Lipophilic metabolites in the hippocampus of untrained Long Evans rats across postnatal development

Naive Long Evans rats of both sexes were sampled at postnatal days 1, 7, 17, 24 and 80, and their whole hippocampi were extracted with methanol for untargeted metabolomics. This page, pooled across ages, covers the lipophilic compounds detected by reversed-phase chromatography in positive ion mode. The rats were the untrained controls in a study of hippocampal metabolism during development and learning.

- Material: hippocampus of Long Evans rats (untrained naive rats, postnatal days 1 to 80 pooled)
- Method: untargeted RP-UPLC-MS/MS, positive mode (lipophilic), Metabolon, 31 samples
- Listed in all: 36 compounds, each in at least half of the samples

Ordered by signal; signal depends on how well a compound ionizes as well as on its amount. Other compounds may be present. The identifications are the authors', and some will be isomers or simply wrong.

| molecule | seen in |
| --- | --- |
| Cholesterol | 31/31 |
| Desmosterol | 31/31 |
| alpha-Tocopherol | 31/31 |
| Sphingosine | 31/31 |
| CAR 16:0 | 31/31 |
| CAR 18:1 | 31/31 |
| CAR 18:0 | 31/31 |
| Spermine | 31/31 |
| Sphingadienine | 31/31 |
| CAR 14:0 | 31/31 |
| Sphinganine | 31/31 |
| 7-Hydroxycholesterol | 31/31 |
| Cholest-4-en-3-one | 31/31 |
| CAR 20:4 | 31/31 |
| Cer 20:1;O2/20:0 | 31/31 |
| CAR 16:1 | 31/31 |
| Heme | 21/31 |
| Stearoyl ethanolamide | 31/31 |
| CAR 18:2 | 29/31 |
| CAR 20:1 | 31/31 |
| CAR 14:1 | 21/31 |
| CAR 12:0 | 21/31 |
| CAR 20:0 | 27/31 |
| gamma-Tocopherol or beta-Tocopherol | 28/31 |
| CAR 20:2 | 28/31 |
| CAR 20:3 | 27/31 |
| CAR 22:4 | 29/31 |
| Phytosphingosine | 23/31 |
| CAR 22:6 | 26/31 |
| Palmitoylcholine | 27/31 |
| Campesterol | 17/31 |
| CAR 24:0 | 24/31 |
| Sphingosine 1-phosphate | 18/31 |
| Palmitoleoyl ethanolamide | 16/31 |
| CAR 22:0 | 18/31 |
| Oleoylcholine | 16/31 |

Cholesterol far outranks everything else, consistent with the myelin- and membrane-rich brain, and desmosterol, its immediate precursor, is prominent as expected in tissue that synthesizes its own cholesterol during development. Long-chain acylcarnitines and sphingoid bases such as sphingosine and sphinganine make up much of the remainder. Heme most likely comes from blood retained in the dissected tissue.